Photosynthetic NDH subunit of lumenal location 1, chloroplastic (PNSL1), Arabidopsis thaliana

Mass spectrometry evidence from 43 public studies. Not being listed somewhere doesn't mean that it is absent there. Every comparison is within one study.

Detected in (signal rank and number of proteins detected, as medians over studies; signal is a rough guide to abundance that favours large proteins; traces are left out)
• rosette  rank 800 of 4600 (2 studies, 710 to 880)
• whole plant  rank 870 of 4600 (3 studies, 860 to 1300)
• leaf  rank 890 of 2300 (14 studies, middle half 740 to 1000)
• seedling  rank 1400 of 4700 (13 studies, middle half 960 to 1700)
• shoot  rank 1600 of 4400 (5 studies, 1000 to 3200)
• leaf epidermis  rank 1500 of 3700 (1 study)
• leaf epidermis (Arabidopsis thaliana with Fusarium graminearum)  rank 1600 of 3600 (1 study)
• seedling (Arabidopsis thaliana with Actinacidiphila bryophytorum)  rank 1400 of 2400 (1 study)

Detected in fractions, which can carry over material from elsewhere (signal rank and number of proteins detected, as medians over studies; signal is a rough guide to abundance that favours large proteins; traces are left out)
• shoot, thylakoids  rank 170 of 2600 (1 study)
• thylakoid, stroma lamellae  rank 88 of 410 (1 study)
• leaf, thylakoid membranes  rank 140 of 1100 (3 studies, 140 to 230)
• leaf, chloroplasts  rank 270 of 1400 (1 study)
• chloroplasts  rank 510 of 3700 (1 study)

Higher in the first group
• whole seedlings of Arabidopsis thaliana Col-0 grown 3 days in the dark | 24 h white light vs 0 h (etiolated) | 1.6-fold (n=3)
• whole seedlings of Arabidopsis thaliana Col-0 grown 3 days in the dark | 48 h white light vs 0 h (etiolated) | 2.9-fold (n=3)
• whole seedlings of Arabidopsis thaliana Col-0 grown 3 days in the dark | 72 h white light vs 0 h (etiolated) | 3-fold (n=3)
• whole seedlings of Arabidopsis thaliana Col-0 grown 3 days in the dark | 96 h white light vs 0 h (etiolated) | 3.8-fold (n=3)

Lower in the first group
• rosette leaves of hydroponically grown Arabidopsis thaliana Col-0 plants | iron deficiency vs control | 3.1-fold (n=4)
• rosette leaves of hydroponically grown Arabidopsis thaliana Col-0 plants | simultaneous copper and iron deficiency vs control | 3.7-fold (n=4)
• seedlings of Arabidopsis thaliana Col-0 | gun1-101 clpc1 double mutant (20 days) vs wild type (11 days) | 8.6-fold (n=3)
• seedlings of Arabidopsis thaliana Col-0 | 150 mM NaCl for 2 days vs untreated, in Col-0 | 2.5-fold (n=3)
• whole Arabidopsis thaliana plants | var1-1 mutant vs wild type, under cold stress at 12 °C | quantified only in WT cold (n=3)
• shoots of 14-day-old Arabidopsis thaliana seedlings grown on MS Gelzan plates | proUBQ10::sfGFP-MfnG (OMY-producing) vs wild type | 3-fold (n=3)